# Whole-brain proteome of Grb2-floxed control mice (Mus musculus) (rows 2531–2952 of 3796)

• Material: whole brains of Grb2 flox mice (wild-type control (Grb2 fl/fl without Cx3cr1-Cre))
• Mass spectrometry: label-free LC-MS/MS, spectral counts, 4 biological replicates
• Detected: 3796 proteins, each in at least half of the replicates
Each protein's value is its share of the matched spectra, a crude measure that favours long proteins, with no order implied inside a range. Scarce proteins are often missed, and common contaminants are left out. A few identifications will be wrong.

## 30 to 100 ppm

| gene | accession | protein name |
| --- | --- | --- |
| 2410002F23Rik | Q3T9M2 | Friend virus susceptibility 1 |
| Abracl | Q4KML4 | Costars family protein ABRACL |
| Acadsb | Q9DBL1 | Short/branched chain specific acyl-CoA dehydrogenase, mitochondrial |
| Ace | P09470 | Angiotensin-converting enzyme |
| Acot11 | Q8VHQ9 | Acyl-coenzyme A thioesterase 11 |
| Acot2 | Q9QYR9 | Acyl-coenzyme A thioesterase 2, mitochondrial |
| Acss1 | Q99NB1 | Acetyl-coenzyme A synthetase 2-like, mitochondrial |
| Actl6b | Q99MR0 | Actin-like protein 6B |
| Adcy1 | O88444 | Adenylate cyclase type 1 |
| Adgrb1 | Q3UHD1 | Adhesion G protein-coupled receptor B1 |
| Adgrg1 | Q8K209 | Adhesion G-protein coupled receptor G1 |
| Adprs | Q8CG72 | ADP-ribosylhydrolase ARH3 |
| Adss1 | P28650 | Adenylosuccinate synthetase isozyme 1 |
| Agfg2 | Q80WC7 | Arf-GAP domain and FG repeat-containing protein 2 |
| Agpat1 | O35083 | 1-acyl-sn-glycerol-3-phosphate acyltransferase alpha |
| Agps | Q8C0I1 | Alkyldihydroxyacetonephosphate synthase, peroxisomal |
| Agrn | A2ASQ1 | Agrin |
| Akt2 | Q60823 | RAC-beta serine/threonine-protein kinase |
| Aktip | Q64362 | AKT-interacting protein |
| Aldh1l2 | Q8K009 | Mitochondrial 10-formyltetrahydrofolate dehydrogenase |
| Amer2 | Q8CCJ4 | APC membrane recruitment protein 2 |
| Ank1 | Q02357 | Ankyrin-1 |
| Ankrd17 | Q99NH0 | Ankyrin repeat domain-containing protein 17 |
| Ankrd34a | B2RW11 | Ankyrin repeat domain 34A |
| Anp32b | Q9EST5 | Acidic leucine-rich nuclear phosphoprotein 32 family member B |
| Ap3b1 | Q9Z1T1 | AP-3 complex subunit beta-1 |
| Apip | Q9WVQ5 | Methylthioribulose-1-phosphate dehydratase |
| Aqp4 | P55088 | Aquaporin-4 |
| Arhgap39 | P59281 | Rho GTPase-activating protein 39 |
| Arhgap5 | P97393 | Rho GTPase-activating protein 5 |
| Arhgef11 | Q68FM7 | Rho guanine nucleotide exchange factor 11 |
| Arih1 | Q9Z1K5 | E3 ubiquitin-protein ligase ARIH1 |
| Arl6 | O88848 | ADP-ribosylation factor-like protein 6 |
| Armc1 | Q9D7A8 | Armadillo repeat-containing protein 1 |
| Arpin | Q9D0A3 | Arpin |
| Arsb | P50429 | Arylsulfatase B |
| Astn2 | Q80Z10 | Astrotactin-2 |
| Atg3 | Q9CPX6 | Ubiquitin-like-conjugating enzyme ATG3 |
| Atg9a | Q68FE2 | Autophagy-related protein 9A |
| Atp13a1 | Q9EPE9 | Endoplasmic reticulum transmembrane helix translocase |
| Atp2c1 | Q80XR2 | Calcium-transporting ATPase type 2C member 1 |
| Atp6ap2 | Q9CYN9 | Renin receptor |
| Babam1 | Q3UI43 | BRISC and BRCA1-A complex member 1 |
| Bckdha | P50136 | 2-oxoisovalerate dehydrogenase subunit alpha, mitochondrial |
| Bcl2l1 | Q64373 | Bcl-2-like protein 1 |
| Bclaf1 | Q8K019 | Bcl-2-associated transcription factor 1 |
| Bcs1l | Q9CZP5 | Mitochondrial chaperone BCS1 |
| Bola2 | Q8BGS2 | BolA-like protein 2 |
| Bpnt2 | Q80V26 | Golgi-resident adenosine 3',5'-bisphosphate 3'-phosphatase |
| Ca8 | P28651 | Carbonic anhydrase-related protein |
| Cacna1e | Q61290 | Voltage-dependent R-type calcium channel subunit alpha-1E |
| Cald1 | E9QA15 | Caldesmon 1 |
| Camk1 | Q91YS8 | Calcium/calmodulin-dependent protein kinase type 1 |
| Cavin1 | O54724 | Caveolae-associated protein 1 |
| Cbr4 | Q91VT4 | 3-oxoacyl-[acyl-carrier-protein] reductase |
| Ccdc136 | Q3TVA9 | Coiled-coil domain-containing protein 136 |
| Ccdc177 | Q3UHB8 | Coiled-coil domain-containing protein 177 |
| Ccz1 | Q8C1Y8 | Vacuolar fusion protein CCZ1 homolog |
| Cdc16 | Q8R349 | Cell division cycle protein 16 homolog |
| Cdc42bpa | Q3UU96 | Serine/threonine-protein kinase MRCK alpha |
| Cdh10 | P70408 | Cadherin-10 |
| Cdh6 | P97326 | Cadherin-6 |
| Cers1 | P27545 | Ceramide synthase 1 |
| Cfap36 | Q8C6E0 | Cilia- and flagella-associated protein 36 |
| Cfdp1 | O88271 | Craniofacial development protein 1 |
| Cherp | Q8CGZ0 | Calcium homeostasis endoplasmic reticulum protein |
| Chmp1b1 | Q99LU0 | Charged multivesicular body protein 1B1 |
| Chmp2b | Q8BJF9 | Charged multivesicular body protein 2b |
| Chmp7 | Q8R1T1 | Charged multivesicular body protein 7 |
| Chp1 | P61022 | Calcineurin B homologous protein 1 |
| Cldn11 | Q60771 | Claudin-11 |
| Clvs2 | Q8BG92 | Clavesin-2 |
| Cmbl | Q8R1G2 | Carboxymethylenebutenolidase homolog |
| Cmpk2 | Q3U5Q7 | UMP-CMP kinase 2, mitochondrial |
| Cmtm4 | Q8CJ61 | CKLF-like MARVEL transmembrane domain-containing protein 4 |
| Cnot7 | Q60809 | CCR4-NOT transcription complex subunit 7 |
| Coa7 | Q921H9 | Cytochrome c oxidase assembly factor 7 |
| Cope | O89079 | Coatomer subunit epsilon |
| Coro2b | Q8BH44 | Coronin-2B |
| Cox6c | Q9CPQ1 | Cytochrome c oxidase subunit 6C |
| Cpt1c | Q8BGD5 | Palmitoyl thioesterase CPT1C |
| Crabp1 | P62965 | Cellular retinoic acid-binding protein 1 |
| Crbn | Q8C7D2 | Protein cereblon |
| Csk | P41241 | Tyrosine-protein kinase CSK |
| Csnk2b | P67871 | Casein kinase II subunit beta |
| Cstf3 | Q99LI7 | Cleavage stimulation factor subunit 3 |
| Cul4a | Q3TCH7 | Cullin-4A |
| Cyp2d22 | Q91W87 | Cytochrome P450 |
| Dcaf8 | Q8N7N5 | DDB1- and CUL4-associated factor 8 |
| Ddhd1 | Q80YA3 | Phospholipase DDHD1 |
| Ddx42 | Q810A7 | ATP-dependent RNA helicase DDX42 |
| Dgke | Q9R1C6 | Diacylglycerol kinase epsilon |
| Dhx57 | Q6P5D3 | Putative ATP-dependent RNA helicase DHX57 |
| Dis3l2 | Q8CI75 | DIS3-like exonuclease 2 |
| Dkc1 | Q9ESX5 | H/ACA ribonucleoprotein complex subunit DKC1 |
| Dlgap2 | Q8BJ42 | Disks large-associated protein 2 |
| Dnaja3 | Q99M87 | DnaJ homolog subfamily A member 3, mitochondrial |
| Dnajb14 | Q149L6 | DnaJ homolog subfamily B member 14 |
| Dnajc3 | Q91YW3 | DnaJ homolog subfamily C member 3 |
| Doc2a | Q7TNF0 | Double C2-like domain-containing protein alpha |
| Dpp7 | Q9ET22 | Dipeptidyl peptidase 2 |
| Dpp8 | Q80YA7 | Dipeptidyl peptidase 8 |
| Drg1 | P32233 | Developmentally-regulated GTP-binding protein 1 |
| Dym | Q8CHY3 | Dymeclin |
| Eif1 | P48024 | Eukaryotic translation initiation factor 1 |
| Eif6 | O55135 | Eukaryotic translation initiation factor 6 |
| Elac2 | Q80Y81 | Zinc phosphodiesterase ELAC protein 2 |
| Elmo1 | Q8BPU7 | Engulfment and cell motility protein 1 |
| Emc3 | Q99KI3 | ER membrane protein complex subunit 3 |
| Eml2 | Q7TNG5 | Echinoderm microtubule-associated protein-like 2 |
| Ephx1 | Q9D379 | Epoxide hydrolase 1 |
| Erlec1 | Q8VEH8 | Endoplasmic reticulum lectin 1 |
| Exoc6 | Q8R313 | Exocyst complex component 6 |
| Exoc6b | A6H5Z3 | Exocyst complex component 6B |
| Fads1 | Q920L1 | Acyl-CoA (8-3)-desaturase |
| Fam114a2 | Q8VE88 | Protein FAM114A2 |
| Fam177a1 | Q8BR63 | Protein FAM177A1 |
| Fam234b | Q8BYI8 | Protein FAM234B |
| Fn3krp | Q8K274 | Ketosamine-3-kinase |
| Frmpd4 | A2AFR3 | FERM and PDZ domain-containing protein 4 |
| Fto | Q8BGW1 | Alpha-ketoglutarate-dependent dioxygenase FTO |
| Fubp3 | Q3ULP9 | K Homology domain-containing protein |
| Fxyd6 | Q9D164 | FXYD domain-containing ion transport regulator 6 |
| Fyn | P39688 | Tyrosine-protein kinase Fyn |
| Gabrg2 | P22723 | Gamma-aminobutyric acid receptor subunit gamma-2 |
| Gatd1 | Q8BFQ8 | Glutamine amidotransferase-like class 1 domain-containing protein 1 |
| Gba1 | P17439 | Lysosomal acid glucosylceramidase |
| Gbe1 | Q9D6Y9 | 1,4-alpha-glucan-branching enzyme |
| Gbf1 | Q6DFZ1 | Golgi-specific brefeldin A-resistance guanine nucleotide exchange factor 1 |
| Gcdh | Q60759 | Glutaryl-CoA dehydrogenase, mitochondrial |
| Glrx5 | Q80Y14 | Glutaredoxin-related protein 5, mitochondrial |
| Gmppa | Q922H4 | Mannose-1-phosphate guanylyltransferase regulatory subunit alpha |
| Gmpr2 | Q99L27 | GMP reductase 2 |
| Gng12 | Q9DAS9 | Guanine nucleotide-binding protein G(I)/G(S)/G(O) subunit gamma-12 |
| Gng4 | P50153 | Guanine nucleotide-binding protein G(I)/G(S)/G(O) subunit gamma-4 |
| Gnpda1 | O88958 | Glucosamine-6-phosphate deaminase 1 |
| Golgb1 | B2RWW2 | Golgb1 protein |
| Golph3 | Q9CRA5 | Golgi phosphoprotein 3 |
| Gpc1 | Q9QZF2 | Glypican-1 |
| Gpr17 | Q6NS65 | Uracil nucleotide/cysteinyl leukotriene receptor |
| Gpr37l1 | Q99JG2 | G-protein coupled receptor 37-like 1 |
| Gramd1b | Q80TI0 | Protein Aster-B |
| Grk6 | O70293 | G protein-coupled receptor kinase 6 |
| Grsf1 | Q8C5Q4 | G-rich sequence factor 1 |
| Gspt2 | Q149F3 | Eukaryotic peptide chain release factor GTP-binding subunit ERF3B |
| Gss | P51855 | Glutathione synthetase |
| Gstz1 | Q9WVL0 | Maleylacetoacetate isomerase |
| Gtpbp1 | O08582 | GTP-binding protein 1 |
| H2ax | P27661 | Histone H2AX |
| Haghl | Q9DB32 | Hydroxyacylglutathione hydrolase-like protein |
| Hap1 | O35668 | Huntingtin-associated protein 1 |
| Hars2 | Q99KK9 | Histidine--tRNA ligase, mitochondrial |
| Hbs1l | Q69ZS7 | HBS1-like protein |
| Hcn2 | O88703 | Potassium/sodium hyperpolarization-activated cyclic nucleotide-gated channel 2 |
| Heatr5b | Q8C547 | HEAT repeat-containing protein 5B |
| Hecw1 | Q8K4P8 | E3 ubiquitin-protein ligase HECW1 |
| Herc4 | Q6PAV2 | Probable E3 ubiquitin-protein ligase HERC4 |
| Hhat | Q8BMT9 | Protein-cysteine N-palmitoyltransferase HHAT |
| Hikeshi | Q9DD02 | Protein Hikeshi |
| Hmga1 | P17095 | High mobility group protein HMG-I/HMG-Y |
| Hmgb3 | O54879 | High mobility group protein B3 |
| Hspa13 | Q8BM72 | Heat shock 70 kDa protein 13 |
| Htra2 | Q9JIY5 | Serine protease HTRA2, mitochondrial |
| Iah1 | Q9DB29 | Isoamyl acetate-hydrolyzing esterase 1 homolog |
| Icln | P97506 | Methylosome subunit pICln |
| Idi1 | P58044 | Isopentenyl-diphosphate Delta-isomerase 1 |
| Ift22 | Q9DAI2 | Intraflagellar transport protein 22 homolog |
| Ighg2c | F6TQW2 | Immunoglobulin heavy constant gamma 2C |
| Ilk | O55222 | Scaffold protein ILK |
| Inf2 | Q0GNC1 | Inverted formin-2 |
| Inpp5f | Q8CDA1 | Phosphatidylinositide phosphatase SAC2 |
| Ipo11 | Q8K2V6 | Importin-11 |
| Iqcb1 | Q8BP00 | IQ calmodulin-binding motif-containing protein 1 |
| Iqgap1 | Q9JKF1 | Ras GTPase-activating-like protein IQGAP1 |
| Iscu | Q9D7P6 | Iron-sulfur cluster assembly enzyme ISCU |
| Islr2 | Q5RKR3 | Immunoglobulin superfamily containing leucine-rich repeat protein 2 |
| Itga6 | Q61739 | Integrin alpha-6 |
| Katnb1 | Q8BG40 | Katanin p80 WD40 repeat-containing subunit B1 |
| Kbtbd3 | Q8BHI4 | Kelch repeat and BTB domain-containing protein 3 |
| Kcmf1 | Q80UY2 | E3 ubiquitin-protein ligase KCMF1 |
| Kcnc1 | P15388 | Voltage-gated potassium channel KCNC1 |
| Kcnj10 | Q9JM63 | ATP-sensitive inward rectifier potassium channel 10 |
| Kndc1 | Q0KK55 | Kinase non-catalytic C-lobe domain-containing protein 1 |
| Kpna4 | O35343 | Importin subunit alpha-3 |
| Larp6 | Q8BN59 | La-related protein 6 |
| Lclat1 | Q3UN02 | Lysocardiolipin acyltransferase 1 |
| Lin7b | O88951 | Protein lin-7 homolog B |
| Lman2 | Q9DBH5 | Vesicular integral-membrane protein VIP36 |
| Lpcat4 | Q6NVG1 | Lysophospholipid acyltransferase LPCAT4 |
| Lpgat1 | Q91YX5 | Acyl-CoA:lysophosphatidylglycerol acyltransferase 1 |
| Lrfn4 | Q80XU8 | Leucine-rich repeat and fibronectin type-III domain-containing protein 4 |
| Lsm14a | Q8K2F8 | Protein LSM14 homolog A |
| Lsm8 | Q6ZWM4 | U6 snRNA-associated Sm-like protein LSm8 |
| Luc7l3 | Q5SUF2 | Luc7-like protein 3 |
| Lysmd1 | Q9D0E3 | LysM and putative peptidoglycan-binding domain-containing protein 1 |
| Magi2 | Q9WVQ1 | Membrane-associated guanylate kinase, WW and PDZ domain-containing protein 2 |
| Mal2 | Q8BI08 | Protein MAL2 |
| Mbnl2 | Q8C181 | Muscleblind-like protein 2 |
| Mcat | Q8R3F5 | Malonyl-CoA-acyl carrier protein transacylase, mitochondrial |
| Metap2 | O08663 | Methionine aminopeptidase 2 |
| Mia2 | Q91ZV0 | Melanoma inhibitory activity protein 2 |
| Minpp1 | Q9Z2L6 | Multiple inositol polyphosphate phosphatase 1 |
| Mllt11 | P97783 | Protein AF1q |
| Mmaa | Q8C7H1 | Methylmalonic aciduria type A homolog, mitochondrial |
| Mob1b | Q8BPB0 | MOB kinase activator 1B |
| Mrpl13 | Q9D1P0 | Large ribosomal subunit protein uL13m |
| Mrpl15 | Q9CPR5 | Large ribosomal subunit protein uL15m |
| Mrpl19 | Q9D338 | Large ribosomal subunit protein bL19m |
| Mrpl39 | Q9JKF7 | Large ribosomal subunit protein mL39 |
| Mrpl4 | Q9DCU6 | Large ribosomal subunit protein uL4m |
| Mrpl9 | Q99N94 | Large ribosomal subunit protein bL9m |
| Mrps2 | Q924T2 | Small ribosomal subunit protein uS2m |
| Mrps22 | Q9CXW2 | Small ribosomal subunit protein mS22 |
| Mrps23 | Q8VE22 | Small ribosomal subunit protein mS23 |
| Mrps31 | Q61733 | Small ribosomal subunit protein mS31 |
| Mrps34 | Q9JIK9 | Small ribosomal subunit protein mS34 |
| Mtfr1l | Q9CWE0 | Mitochondrial fission regulator 1-like |
| Mtmr9 | Q9Z2D0 | Myotubularin-related protein 9 |
| Mtnd1 | P03888 | NADH-ubiquinone oxidoreductase chain 1 |
| Mtres1 | Q9CQF4 | Mitochondrial transcription rescue factor 1 |
| Mvb12b | Q6KAU4 | Multivesicular body subunit 12B |
| Mvd | Q99JF5 | Diphosphomevalonate decarboxylase |
| Mvk | Q9R008 | Mevalonate kinase |
| Myg1 | Q9JK81 | MYG1 exonuclease |
| Nadk2 | Q8C5H8 | NAD kinase 2, mitochondrial |
| Nasp | Q99MD9 | Nuclear autoantigenic sperm protein |
| Ndufa11 | Q9D8B4 | NADH dehydrogenase [ubiquinone] 1 alpha subcomplex subunit 11 |
| Ndufa2 | Q9CQ75 | NADH dehydrogenase [ubiquinone] 1 alpha subcomplex subunit 2 |
| Ndufa6 | Q9CQZ5 | NADH dehydrogenase [ubiquinone] 1 alpha subcomplex subunit 6 |
| Ndufab1 | Q9CR21 | Acyl carrier protein, mitochondrial |
| Ndufb1 | P0DN34 | NADH dehydrogenase [ubiquinone] 1 beta subcomplex subunit 1 |
| Ndufb7 | Q9CR61 | NADH dehydrogenase [ubiquinone] 1 beta subcomplex subunit 7 |
| Ndufc2 | Q9CQ54 | NADH dehydrogenase [ubiquinone] 1 subunit C2 |
| Ngly1 | Q9JI78 | Peptide-N(4)-(N-acetyl-beta-glucosaminyl)asparagine amidase |
| Nherf2 | Q9JHL1 | Na(+)/H(+) exchange regulatory cofactor NHE-RF2 |
| Nit1 | Q8VDK1 | Deaminated glutathione amidase |
| Npl | Q9DCJ9 | N-acetylneuraminate lyase |
| Nrbp1 | Q99J45 | Nuclear receptor-binding protein |
| Nsmf | Q99NF2 | NMDA receptor synaptonuclear signaling and neuronal migration factor |
| Ntmt1 | Q8R2U4 | N-terminal Xaa-Pro-Lys N-methyltransferase 1 |
| Nudt18 | Q3U2V3 | 8-oxo-dGDP phosphatase NUDT18 |
| Nufip2 | Q5F2E7 | FMR1-interacting protein NUFIP2 |
| Numa1 | E9Q7G0 | Nuclear mitotic apparatus protein 1 |
| Nup155 | Q99P88 | Nuclear pore complex protein Nup155 |
| Nyap2 | Q8BM65 | Neuronal tyrosine-phosphorylated phosphoinositide-3-kinase adapter 2 |
| Ocrl | Q6NVF0 | Inositol polyphosphate 5-phosphatase OCRL |
| Omg | Q63912 | Oligodendrocyte-myelin glycoprotein |
| Os9 | Q8K2C7 | Protein OS-9 |
| Osbpl10 | S4R1M9 | Oxysterol-binding protein-related protein 10 |
| Osgep | Q8BWU5 | tRNA N6-adenosine threonylcarbamoyltransferase |
| Ostf1 | Q62422 | Osteoclast-stimulating factor 1 |
| Otud6b | Q8K2H2 | Deubiquitinase OTUD6B |
| Pabpn1 | Q8CCS6 | Polyadenylate-binding protein 2 |
| Pakap | O54931 | PALM2-AKAP2 fusion protein |
| Paox | Q8C0L6 | Peroxisomal N(1)-acetyl-spermine/spermidine oxidase |
| Pbxip1 | Q3TVI8 | Pre-B-cell leukemia transcription factor-interacting protein 1 |
| Pcbp4 | P57724 | Poly(rC)-binding protein 4 |
| Pcp4 | P63054 | Calmodulin regulator protein PCP4 |
| Pde4d | Q01063 | 3',5'-cyclic-AMP phosphodiesterase 4D |
| Pdk2 | Q9JK42 | [Pyruvate dehydrogenase (acetyl-transferring)] kinase isozyme 2, mitochondrial |
| Pdxdc1 | Q99K01 | Pyridoxal-dependent decarboxylase domain-containing protein 1 |
| Pelp1 | Q9DBD5 | Proline-, glutamic acid- and leucine-rich protein 1 |
| Pex14 | Q9R0A0 | Peroxisomal membrane protein PEX14 |
| Pfdn4 | Q3UWL8 | Prefoldin subunit 4 |
| Pgm2 | Q7TSV4 | Phosphopentomutase |
| Pkp4 | Q68FH0 | Plakophilin-4 |
| Plbd2 | Q3TCN2 | Putative phospholipase B-like 2 |
| Plekha1 | Q8BUL6 | Pleckstrin homology domain-containing family A member 1 |
| Pnck | Q9QYK9 | Calcium/calmodulin-dependent protein kinase type 1B |
| Podxl2 | Q8CAE9 | Podocalyxin-like protein 2 |
| Polr2h | Q923G2 | DNA-directed RNA polymerases I, II, and III subunit RPABC3 |
| Pon2 | Q62086 | Serum paraoxonase/arylesterase 2 |
| Ppih | Q9D868 | Peptidyl-prolyl cis-trans isomerase H |
| Ppm1b | P36993 | Protein phosphatase 1B |
| Ppp1ca | P62137 | Serine/threonine-protein phosphatase PP1-alpha catalytic subunit |
| Ppp1r9a | H3BJD6 | Neurabin-1 |
| Ppp2r5c | Q60996 | Serine/threonine-protein phosphatase 2A 56 kDa regulatory subunit gamma isoform |
| Praf2 | Q9JIG8 | PRA1 family protein 2 |
| Prdx4 | O08807 | Peroxiredoxin-4 |
| Prkaa2 | Q8BRK8 | 5'-AMP-activated protein kinase catalytic subunit alpha-2 |
| Prmt8 | Q6PAK3 | Protein arginine N-methyltransferase 8 |
| Prnp | P04925 | Major prion protein |
| Prodh | Q9WU79 | Proline dehydrogenase 1, mitochondrial |
| Prrc1 | Q3UPH1 | Protein PRRC1 |
| Prrt1 | O35449 | Proline-rich transmembrane protein 1 |
| Psme2 | P97372 | Proteasome activator complex subunit 2 |
| Ptpre | P49446 | Receptor-type tyrosine-protein phosphatase epsilon |
| Ptprn | Q60673 | Receptor-type tyrosine-protein phosphatase-like N |
| Ptrh2 | Q8R2Y8 | Peptidyl-tRNA hydrolase 2, mitochondrial |
| Pts | Q9R1Z7 | 6-pyruvoyl tetrahydrobiopterin synthase |
| Qki | Q9QYS9 | KH domain-containing RNA-binding protein QKI |
| Rab22a | P35285 | Ras-related protein Rab-22A |
| Rab2b | P59279 | Ras-related protein Rab-2B |
| Rab33b | O35963 | Ras-related protein Rab-33B |
| Rab8a | P55258 | Ras-related protein Rab-8A |
| Rab9b | Q8BHH2 | Ras-related protein Rab-9B |
| Rabgap1l | A6H6A9 | Rab GTPase-activating protein 1-like |
| Rabgef1 | Q9JM13 | Rab5 GDP/GTP exchange factor |
| Rabif | Q91X96 | Guanine nucleotide exchange factor MSS4 |
| Rad23a | P54726 | UV excision repair protein RAD23 homolog A |
| Ralgapb | Q8BQZ4 | Ral GTPase-activating protein subunit beta |
| Rapgef1 | Q3UHC1 | CRK SH3-binding GNRP |
| Raph1 | F2Z3U3 | Ras association (RalGDS/AF-6) and pleckstrin homology domains 1 |
| Rbbp9 | O88851 | Serine hydrolase RBBP9 |
| Rbfox3 | Q8BIF2 | RNA binding protein fox-1 homolog 3 |
| Rbmx | Q9WV02 | RNA-binding motif protein, X chromosome |
| Reep1 | Q8BGH4 | Receptor expression-enhancing protein 1 |
| Reps2 | Q80XA6 | RalBP1-associated Eps domain-containing protein 2 |
| Retreg2 | Q6NS82 | Reticulophagy regulator 2 |
| Retreg3 | Q9CQV4 | Reticulophagy regulator 3 |
| Rgs10 | Q9CQE5 | Regulator of G-protein signaling 10 |
| Rgs7bp | Q8BQP9 | Regulator of G-protein signaling 7-binding protein |
| Rilpl1 | Q9JJC6 | RILP-like protein 1 |
| Rin1 | Q921Q7 | Ras and Rab interactor 1 |
| Rnf126 | Q91YL2 | E3 ubiquitin-protein ligase RNF126 |
| Rnps1 | Q99M28 | RNA-binding protein with serine-rich domain 1 |
| RO60 | O08848 | RNA-binding protein Ro60 |
| Robo1 | O89026 | Roundabout homolog 1 |
| Rptor | Q8K4Q0 | Regulatory-associated protein of mTOR |
| Sart1 | Q9Z315 | U4/U6.U5 tri-snRNP-associated protein 1 |
| Sbds | P70122 | Ribosome maturation protein SBDS |
| Scg3 | P47867 | Secretogranin-3 |
| Scn4b | Q7M729 | Sodium channel regulatory subunit beta-4 |
| Sdc3 | Q64519 | Syndecan-3 |
| Sdr39u1 | Q5M8N4 | Epimerase family protein SDR39U1 |
| Sec11a | Q9R0P6 | Signal peptidase complex catalytic subunit SEC11A |
| Sec23ip | Q6NZC7 | SEC23-interacting protein |
| Sec61b | Q9CQS8 | Protein transport protein Sec61 subunit beta |
| Sec63 | Q8VHE0 | Translocation protein SEC63 homolog |
| Selenoo | Q9DBC0 | Protein adenylyltransferase SelO, mitochondrial |
| Sephs1 | Q8BH69 | Selenide, water dikinase 1 |
| Serpina1a | P07758 | Alpha-1-antitrypsin 1-1 |
| Serpinb9 | O08797 | Leukocyte elastase inhibitor |
| Sf3a2 | Q62203 | Splicing factor 3A subunit 2 |
| Sh3kbp1 | Q8R550 | SH3 domain-containing kinase-binding protein 1 |
| Shc3 | Q61120 | SHC-transforming protein 3 |
| Slc22a23 | Q3UHH2 | Solute carrier family 22 member 23 |
| Slc25a46 | Q9CQS4 | Mitochondrial outer membrane protein SLC25A46 |
| Slc30a9 | Q5IRJ6 | Proton-coupled zinc antiporter SLC30A9, mitochondrial |
| Slc38a3 | Q9DCP2 | Sodium-coupled neutral amino acid transporter 3 |
| Smap2 | Q7TN29 | Stromal membrane-associated protein 2 |
| Smpd2 | O70572 | Sphingomyelin phosphodiesterase 2 |
| Snf8 | Q9CZ28 | Vacuolar-sorting protein SNF8 |
| Snrnp70 | Q62376 | U1 small nuclear ribonucleoprotein 70 kDa |
| Snrpa1 | P57784 | U2 small nuclear ribonucleoprotein A' |
| Snrpe | P62305 | Small nuclear ribonucleoprotein E |
| Snx12 | O70493 | Sorting nexin-12 |
| Sod1 | P08228 | Superoxide dismutase [Cu-Zn] |
| Sorcs3 | Q8VI51 | VPS10 domain-containing receptor SorCS3 |
| Sord | Q64442 | Sorbitol dehydrogenase |
| Spcs2 | Q9CYN2 | Signal peptidase complex subunit 2 |
| Specc1 | Q5SXY1 | Cytospin-B |
| Sphk2 | Q9JIA7 | Sphingosine kinase 2 |
| Srp14 | P16254 | Signal recognition particle 14 kDa protein |
| Ssr1 | Q9CY50 | Translocon-associated protein subunit alpha |
| Stxbp6 | Q8R3T5 | Syntaxin-binding protein 6 |
| Sugp2 | Q8CH09 | SURP and G-patch domain-containing protein 2 |
| Supv3l1 | Q80YD1 | ATP-dependent RNA helicase SUPV3L1, mitochondrial |
| Syap1 | Q9D5V6 | Synapse-associated protein 1 |
| Synpo | Q8CC35 | Synaptopodin |
| Synpr | Q8BGN8 | Synaptoporin |
| Tacc1 | Q6Y685 | Transforming acidic coiled-coil-containing protein 1 |
| Tars2 | Q3UQ84 | Threonine--tRNA ligase, mitochondrial |
| Tbc1d13 | Q8R3D1 | TBC1 domain family member 13 |
| Tbca | P48428 | Tubulin-specific chaperone A |
| Tbck | Q8BM85 | TBC domain-containing protein kinase-like protein |
| Tceal3 | Q8R0A5 | Transcription elongation factor A protein-like 3 |
| Tcerg1 | Q8CGF7 | Transcription elongation regulator 1 |
| Tenm1 | Q9WTS4 | Teneurin-1 |
| Them6 | Q80ZW2 | Protein THEM6 |
| Thsd7a | Q69ZU6 | Thrombospondin type-1 domain-containing protein 7A |
| Tjp1 | P39447 | Tight junction protein 1 |
| Tm9sf3 | Q9ET30 | Transmembrane 9 superfamily member 3 |
| Tmco1 | Q921L3 | Calcium load-activated calcium channel |
| Tmed2 | Q9R0Q3 | Transmembrane emp24 domain-containing protein 2 |
| Tmem181a | A0A338P7C9 | Transmembrane protein 181A |
| Tmem263 | Q9DAM7 | Transmembrane protein 263 |
| Tpbg | Q9Z0L0 | Trophoblast glycoprotein |
| Tpmt | O55060 | Thiopurine S-methyltransferase |
| Tpp1 | O89023 | Tripeptidyl-peptidase 1 |
| Traf3 | Q60803 | TNF receptor-associated factor 3 |
| Trappc12 | Q8K2L8 | Trafficking protein particle complex subunit 12 |
| Trappc13 | Q3TIR1 | Trafficking protein particle complex subunit 13 |
| Trappc2l | Q9JME7 | Trafficking protein particle complex subunit 2-like protein |
| Trappc5 | Q9CQA1 | Trafficking protein particle complex subunit 5 |
| Trip12 | G5E870 | E3 ubiquitin-protein ligase TRIP12 |
| Tsc1 | Q9EP53 | Hamartin |
| Tsfm | Q9CZR8 | Elongation factor Ts, mitochondrial |
| Tspyl4 | Q8VD63 | Testis-specific Y-encoded-like protein 4 |
| Ttc1 | Q91Z38 | Tetratricopeptide repeat protein 1 |
| Ttc39c | Q8VE09 | Tetratricopeptide repeat protein 39C |
| Ttc5 | Q99LG4 | Tetratricopeptide repeat protein 5 |
| Tusc3 | Q8BTV1 | Dolichyl-diphosphooligosaccharide--protein glycosyltransferase subunit TUSC3 |
| Txlna | Q6PAM1 | Alpha-taxilin |
| U2surp | Q6NV83 | U2 snRNP-associated SURP motif-containing protein |
| Ube2d3 | P61079 | Ubiquitin-conjugating enzyme E2 D3 |
| Ube2g1 | P62254 | Ubiquitin-conjugating enzyme E2 G1 |
| Ubl4a | P21126 | Ubiquitin-like protein 4A |
| Ufm1 | P61961 | Ubiquitin-fold modifier 1 |
| Ufsp2 | Q99K23 | Ufm1-specific protease 2 |
| Uqcc2 | Q9CQY6 | Ubiquinol-cytochrome c reductase complex assembly factor 2 |
| Uqcrb | Q9D855 | Cytochrome b-c1 complex subunit 7 |
| Uqcrq | Q9CQ69 | Cytochrome b-c1 complex subunit 8 |
| Usp11 | Q99K46 | Ubiquitin carboxyl-terminal hydrolase 11 |
| Usp39 | Q3TIX9 | Ubiquitin carboxyl-terminal hydrolase 39 |
| Usp4 | P35123 | Ubiquitin carboxyl-terminal hydrolase 4 |
| Vamp7 | P70280 | Vesicle-associated membrane protein 7 |
| Vma21 | Q78T54 | Vacuolar ATPase assembly integral membrane protein Vma21 |
| Vps16 | Q920Q4 | Vacuolar protein sorting-associated protein 16 homolog |
| Vps35l | Q8BWQ6 | VPS35 endosomal protein-sorting factor-like |
| Vps39 | Q8R5L3 | Vam6/Vps39-like protein |
| Washc1 | Q8VDD8 | WASH complex subunit 1 |
| Wdr41 | Q3UDP0 | WD repeat-containing protein 41 |
| Wdr45b | Q9CR39 | WD repeat domain phosphoinositide-interacting protein 3 |
| Wdr48 | Q8BH57 | WD repeat-containing protein 48 |
| Wdr91 | Q7TMQ7 | WD repeat-containing protein 91 |
| Zfand2b | Q91X58 | AN1-type zinc finger protein 2B |
| Znf207 | Q9JMD0 | BUB3-interacting and GLEBS motif-containing protein ZNF207 |
| Znf326 | O88291 | DBIRD complex subunit ZNF326 |
| Znf428 | Q8C1M2 | Zinc finger protein 428 |
| Znf512 | Q69Z99 | Zinc finger protein 512 |
| Zranb2 | Q9R020 | Zinc finger Ran-binding domain-containing protein 2 |